Title: CELE_F58D5.7 (Uncharacterized protein), Caenorhabditis elegans

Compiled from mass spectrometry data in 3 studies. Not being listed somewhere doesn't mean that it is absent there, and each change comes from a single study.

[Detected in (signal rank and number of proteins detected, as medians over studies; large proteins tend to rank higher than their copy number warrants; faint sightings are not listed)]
young adult	no. 2800 of 4900 (1 study)
whole animal	no. 3000 of 4300 (1 study)

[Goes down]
cisplatin (300 ug/ml, 6 h) vs untreated, in sek-1 mutants [1-day-old adult Caenorhabditis elegans sek-1 mutant worms]: 1.5x (n=4)